**TCDM_12876, Kinesin, Trypanosoma cruzi [V5AK68]**

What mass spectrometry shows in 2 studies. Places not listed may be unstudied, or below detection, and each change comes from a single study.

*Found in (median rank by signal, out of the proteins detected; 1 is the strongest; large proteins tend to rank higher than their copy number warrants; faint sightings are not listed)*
cultured cells: rank 930 of 3400 (2 studies, 840 to 1000)
cultured cells (Trypanosoma cruzi with Rattus norvegicus): rank 900 of 3100 (1 study)

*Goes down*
Trypanosoma cruzi Sylvio X10 metacyclic trypomastigotes purified from culture vs Trypanosoma cruzi Sylvio X10 epimastigotes from axenic culture; metacyclic trypomastigotes vs epimastigotes: 1.5x (n=4)
Trypanosoma cruzi Sylvio X10 cell culture-derived trypomastigotes from infected H9-C2 cardiomyocyte cultures vs Trypanosoma cruzi Sylvio X10 epimastigotes from axenic culture; cell-derived trypomastigotes vs epimastigotes: 1.3x (n=4)